mmp2, 72 kDa type IV collagenase, Danio rerio

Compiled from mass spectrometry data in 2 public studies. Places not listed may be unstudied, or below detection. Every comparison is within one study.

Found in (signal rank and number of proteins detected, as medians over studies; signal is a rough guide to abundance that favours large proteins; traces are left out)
- larval trunk | no. 1500 of 5700 (1 study)

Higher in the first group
- zebrafish PAC2 embryonic cell line cultured cells | day 14 (stationary phase) vs day 8 (exponential phase) | 2.5-fold (n=4)
- zebrafish PAC2 embryonic cell line cultured cells | day 28 (late stationary phase) vs day 4 (early exponential phase) | 12-fold (n=3)
- zebrafish PAC2 embryonic cell line cultured cells | day 18 (early stationary phase) vs day 7 (mid-exponential phase) | 2.4-fold (n=3)